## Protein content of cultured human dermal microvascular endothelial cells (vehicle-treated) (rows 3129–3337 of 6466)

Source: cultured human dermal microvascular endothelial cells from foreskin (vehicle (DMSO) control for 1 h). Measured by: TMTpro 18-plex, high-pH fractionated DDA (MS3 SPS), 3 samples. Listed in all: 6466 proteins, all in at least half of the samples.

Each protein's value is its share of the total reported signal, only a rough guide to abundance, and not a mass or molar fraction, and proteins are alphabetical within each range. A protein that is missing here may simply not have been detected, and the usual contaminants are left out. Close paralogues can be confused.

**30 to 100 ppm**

| gene | protein name |
| --- | --- |
| AAMP | Angio-associated migratory cell protein |
| ABHD11 | sn-1-specific diacylglycerol lipase ABHD11 |
| ABI2 | Abl interactor 2 |
| AGPAT5 | 1-acyl-sn-glycerol-3-phosphate acyltransferase epsilon |
| AIDA | Axin interactor, dorsalization-associated protein |
| AK1 | Adenylate kinase isoenzyme 1 |
| AKAP8 | A-kinase anchor protein 8 |
| AKR1C3 | Aldo-keto reductase family 1 member C3 |
| ANAPC7 | Anaphase-promoting complex subunit 7 |
| ANK2 | Ankyrin-2 |
| ARAP1 | Arf-GAP with Rho-GAP domain, ANK repeat and PH domain-containing protein 1 |
| ARFIP1 | Arfaptin-1 |
| ARL1 | ADP-ribosylation factor-like protein 1 |
| ARL2BP | ADP-ribosylation factor-like protein 2-binding protein |
| ASF1A | Histone chaperone ASF1A |
| ASPSCR1 | Tether containing UBX domain for GLUT4 |
| ATG12 | Ubiquitin-like protein ATG12 |
| ATP1B1 | Sodium/potassium-transporting ATPase subunit beta-1 |
| BABAM2 | BRISC and BRCA1-A complex member 2 |
| BCAS3 | BCAS3 microtubule associated cell migration factor |
| BRIX1 | Ribosome biogenesis protein BRX1 homolog |
| C11orf68 | UPF0696 protein C11orf68 |
| CAMKK2 | Calcium/calmodulin-dependent protein kinase kinase 2 |
| CARD8 | Caspase recruitment domain-containing protein 8 |
| CBFB | Core-binding factor subunit beta |
| CCNK | Cyclin-K |
| CDK9 | Cyclin-dependent kinase 9 |
| CDV3 | Protein CDV3 homolog |
| CELF1 | CUGBP Elav-like family member 1 |
| CFAP20 | Cilia- and flagella-associated protein 20 |
| CNRIP1 | CB1 cannabinoid receptor-interacting protein 1 |
| COX6B1 | Cytochrome c oxidase subunit 6B1 |
| CPNE1 | Copine-1 |
| CRIP2 | Cysteine-rich protein 2 |
| CSGALNACT1 | Chondroitin sulfate N-acetylgalactosaminyltransferase 1 |
| CTSC | Dipeptidyl peptidase 1 |
| DBT | Lipoamide acyltransferase component of branched-chain alpha-keto acid dehydrogenase complex, mitochondrial |
| DCP1A | mRNA-decapping enzyme 1A |
| DCTN5 | Dynactin subunit 5 |
| DDB2 | DNA damage-binding protein 2 |
| DHPS | Deoxyhypusine synthase |
| DIS3L2 | DIS3-like exonuclease 2 |
| DNAJC21 | DnaJ homolog subfamily C member 21 |
| DPCD | Protein DPCD |
| DPH5 | Diphthine methyl ester synthase |
| DYRK1A | Dual specificity tyrosine-phosphorylation-regulated kinase 1A |
| EIF2B3 | Translation initiation factor eIF2B subunit gamma |
| EIF2B5 | Translation initiation factor eIF2B subunit epsilon |
| ELAPOR2 | Endosome/lysosome-associated apoptosis and autophagy regulator family member 2 |
| ELMOD2 | ELMO domain-containing protein 2 |
| ELOC | Elongin-C |
| ELP3 | Elongator complex protein 3 |
| EPN2 | Epsin-2 |
| EPS8 | Epidermal growth factor receptor kinase substrate 8 |
| ETHE1 | Persulfide dioxygenase ETHE1, mitochondrial |
| EXOG | Nuclease EXOG, mitochondrial |
| FANCI | Fanconi anemia group I protein |
| FBN1 | Fibrillin-1 |
| FRG1 | Protein FRG1 |
| FRMD8 | FERM domain-containing protein 8 |
| FUS | RNA-binding protein FUS |
| GARRE1 | Granule associated Rac and RHOG effector protein 1 |
| GATAD2A | Transcriptional repressor p66-alpha |
| GGCX | Vitamin K-dependent gamma-carboxylase |
| GGH | Gamma-glutamyl hydrolase |
| GLCE | D-glucuronyl C5-epimerase |
| GM2A | Ganglioside GM2 activator |
| GRN | Progranulin |
| GSTZ1 | Maleylacetoacetate isomerase |
| GTF2H1 | General transcription factor IIH subunit 1 |
| GTPBP1 | GTP-binding protein 1 |
| HAUS6 | HAUS augmin-like complex subunit 6 |
| HGH1 | Protein HGH1 homolog |
| HMGB2 | High mobility group protein B2 |
| HMGN4 | High mobility group nucleosome-binding domain-containing protein 4 |
| HSDL1 | Inactive hydroxysteroid dehydrogenase-like protein 1 |
| HSPBP1 | Hsp70-binding protein 1 |
| HTRA3 | Serine protease HTRA3 |
| IFT27 | Intraflagellar transport protein 27 homolog |
| IMPA1 | Inositol monophosphatase 1 |
| IMPACT | Protein IMPACT |
| INTS9 | Integrator complex subunit 9 |
| KBTBD11 | Kelch repeat and BTB domain-containing protein 11 |
| KDM1A | Lysine-specific histone demethylase 1A |
| KIAA1217 | Sickle tail protein homolog |
| KIN | DNA/RNA-binding protein KIN17 |
| LPCAT3 | Lysophospholipid acyltransferase 5 |
| LTV1 | Protein LTV1 homolog |
| MAGED1 | Melanoma-associated antigen D1 |
| MAP2K4 | Dual specificity mitogen-activated protein kinase kinase 4 |
| MAP3K20 | Mitogen-activated protein kinase kinase kinase 20 |
| ME3 | NADP-dependent malic enzyme, mitochondrial |
| MGAT1 | Alpha-1,3-mannosyl-glycoprotein 2-beta-N-acetylglucosaminyltransferase |
| MICAL2 | [F-actin]-monooxygenase MICAL2 |
| MRPS14 | Small ribosomal subunit protein uS14m |
| MRPS26 | Small ribosomal subunit protein mS26 |
| MRPS28 | Small ribosomal subunit protein bS1m |
| MSH3 | DNA mismatch repair protein Msh3 |
| MT-ND5 | NADH-ubiquinone oxidoreductase chain 5 |
| MTG1 | Mitochondrial ribosome-associated GTPase 1 |
| MTM1 | Myotubularin |
| MVK | Mevalonate kinase |
| MXRA7 | Matrix-remodeling-associated protein 7 |
| MYEF2 | Myelin expression factor 2 |
| MYO5C | Unconventional myosin-Vc |
| NCDN | Neurochondrin |
| NCOR1 | Nuclear receptor corepressor 1 |
| NDC1 | Nucleoporin NDC1 |
| NDRG4 | Protein NDRG4 |
| NDUFAF4 | NADH dehydrogenase [ubiquinone] 1 alpha subcomplex assembly factor 4 |
| NDUFB11 | NADH dehydrogenase [ubiquinone] 1 beta subcomplex subunit 11, mitochondrial |
| NDUFB5 | NADH dehydrogenase [ubiquinone] 1 beta subcomplex subunit 5, mitochondrial |
| NEDD1 | Protein NEDD1 |
| NEK7 | Serine/threonine-protein kinase Nek7 |
| NFYC | Nuclear transcription factor Y subunit gamma |
| NIPSNAP2 | Protein NipSnap homolog 2 |
| NLE1 | Notchless protein homolog 1 |
| NOC4L | Nucleolar complex protein 4 homolog |
| NQO2 | Ribosyldihydronicotinamide dehydrogenase [quinone] |
| NUDCD2 | NudC domain-containing protein 2 |
| NUDT16L1 | Tudor-interacting repair regulator protein |
| NUDT2 | Bis(5'-nucleosyl)-tetraphosphatase [asymmetrical] |
| PAM16 | Mitochondrial import inner membrane translocase subunit TIM16 |
| PCNT | Pericentrin |
| PCYOX1L | Prenylcysteine oxidase 1-like |
| PDE12 | 2',5'-phosphodiesterase 12 |
| PDLIM3 | PDZ and LIM domain protein 3 |
| PDPK1 | 3-phosphoinositide-dependent protein kinase 1 |
| PEX3 | Peroxisomal biogenesis factor 3 |
| PHC2 | Polyhomeotic-like protein 2 |
| PHF14 | PHD finger protein 14 |
| PHF5A | PHD finger-like domain-containing protein 5A |
| PIH1D1 | PIH1 domain-containing protein 1 |
| PIP4K2C | Phosphatidylinositol 5-phosphate 4-kinase type-2 gamma |
| PLD2 | Phospholipase D2 |
| PLEKHM2 | Pleckstrin homology domain-containing family M member 2 |
| POLR2D | DNA-directed RNA polymerase II subunit RPB4 |
| POLR3B | DNA-directed RNA polymerase III subunit RPC2 |
| POP1 | Ribonucleases P/MRP protein subunit POP1 |
| PPP2R5A | Serine/threonine-protein phosphatase 2A 56 kDa regulatory subunit alpha isoform |
| PRKCA | Protein kinase C alpha type |
| PRMT3 | Protein arginine N-methyltransferase 3 |
| PSMB6 | Proteasome subunit beta type-6 |
| PSMF1 | Proteasome inhibitor PI31 subunit |
| PTPRK | Receptor-type tyrosine-protein phosphatase kappa |
| PVR | Poliovirus receptor |
| QTRT2 | Queuine tRNA-ribosyltransferase accessory subunit 2 |
| RAB33B | Ras-related protein Rab-33B |
| RALBP1 | RalA-binding protein 1 |
| RAP1A | Ras-related protein Rap-1A |
| RBBP4 | Histone-binding protein RBBP4 |
| RBM12B | RNA-binding protein 12B |
| RBM6 | RNA-binding protein 6 |
| RGS19 | Regulator of G-protein signaling 19 |
| RPTOR | Regulatory-associated protein of mTOR |
| RRP7A | Ribosomal RNA-processing protein 7 homolog A |
| SCAF4 | SR-related and CTD-associated factor 4 |
| SF3B5 | Splicing factor 3B subunit 5 |
| SLC12A4 | Solute carrier family 12 member 4 |
| SLC25A11 | Mitochondrial 2-oxoglutarate/malate carrier protein |
| SLC25A4 | ADP/ATP translocase 1 |
| SLC27A1 | Long-chain fatty acid transport protein 1 |
| SLC38A10 | Solute carrier family 38 member 10 |
| SLC44A1 | Choline transporter-like protein 1 |
| SLFN11 | Schlafen family member 11 |
| SLMAP | Sarcolemmal membrane-associated protein |
| SMNDC1 | Survival of motor neuron-related-splicing factor 30 |
| SNAP29 | Synaptosomal-associated protein 29 |
| SNAPIN | SNARE-associated protein Snapin |
| SPAG7 | Sperm-associated antigen 7 |
| SPAST | Spastin |
| SPG11 | Spatacsin |
| SPG7 | Mitochondrial inner membrane m-AAA protease component paraplegin |
| SRSF6 | Serine/arginine-rich splicing factor 6 |
| ST3GAL1 | CMP-N-acetylneuraminate-beta-galactosamide-alpha-2,3-sialyltransferase 1 |
| STAMBP | STAM-binding protein |
| STX6 | Syntaxin-6 |
| SUGP1 | SURP and G-patch domain-containing protein 1 |
| SULT1C4 | Sulfotransferase 1C4 |
| TBC1D23 | TBC1 domain family member 23 |
| TCAF1 | TRPM8 channel-associated factor 1 |
| TIA1 | Cytotoxic granule associated RNA binding protein TIA1 |
| TIMM13 | Mitochondrial import inner membrane translocase subunit Tim13 |
| TINAGL1 | Tubulointerstitial nephritis antigen-like |
| TMEM230 | Transmembrane protein 230 |
| TMEM70 | Transmembrane protein 70, mitochondrial |
| TNFAIP8L3 | Tumor necrosis factor alpha-induced protein 8-like protein 3 |
| TRIM4 | E3 ubiquitin-protein ligase TRIM4 |
| TRMT5 | tRNA (guanine(37)-N(1))-methyltransferase |
| TRPV2 | Transient receptor potential cation channel subfamily V member 2 |
| TSPAN15 | Tetraspanin-15 |
| TST | Thiosulfate sulfurtransferase |
| TXN2 | Thioredoxin, mitochondrial |
| UBL4A | Ubiquitin-like protein 4A |
| UBQLN2 | Ubiquilin-2 |
| UBQLN4 | Ubiquilin-4 |
| UBR2 | E3 ubiquitin-protein ligase UBR2 |
| UEVLD | Ubiquitin-conjugating enzyme E2 variant 3 |
| UTP11 | Probable U3 small nucleolar RNA-associated protein 11 |
| VAV3 | Guanine nucleotide exchange factor VAV3 |
| VIPAS39 | Spermatogenesis-defective protein 39 homolog |
| VPS37A | Vacuolar protein sorting-associated protein 37A |
| VPS51 | Vacuolar protein sorting-associated protein 51 homolog |
| WAPL | Wings apart-like protein homolog |
| WDR45B | WD repeat domain phosphoinositide-interacting protein 3 |
| WLS | Protein wntless homolog |
| YES1 | Tyrosine-protein kinase Yes |
| ZC2HC1A | Zinc finger C2HC domain-containing protein 1A |
| ZNF706 | Zinc finger protein 706 |